# Gallus gallus NSRP1 (Coiled-coil domain-containing protein 55)

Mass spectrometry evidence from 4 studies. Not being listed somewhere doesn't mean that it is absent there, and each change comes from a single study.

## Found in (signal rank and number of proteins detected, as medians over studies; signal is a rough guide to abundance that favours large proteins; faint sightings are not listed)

bursa of Fabricius (Gallus gallus with Reticuloendotheliosis virus)  no. 2500 of 5600 (1 study)
DT40 cells  no. 3700 of 6100 (1 study)

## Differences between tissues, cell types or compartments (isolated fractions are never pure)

migrasomes (collagen) vs cell body, in Gallus gallus embryo cells: 3.6x lower (n=3)
migrasomes (trypsin) vs cell body, in Gallus gallus embryo cells: 3.3x lower (n=2)

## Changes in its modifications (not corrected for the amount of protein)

S33 phosphorylation (F1P283): 4 h incubation at 37.8 °C vs diapause, in chicken embryos (blastoderm): 1.6x lower (n=3)